## rabl6b (Rab-like protein 6 isoform X1) in Danio rerio [A0A8M9PL07]

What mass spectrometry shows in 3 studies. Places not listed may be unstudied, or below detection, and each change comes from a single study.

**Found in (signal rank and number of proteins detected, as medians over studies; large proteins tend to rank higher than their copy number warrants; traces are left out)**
* PAC2 cells: #2800 of 6400 (1 study)
* embryo: #3900 of 7700 (1 study)
* larval trunk: #3900 of 5700 (1 study)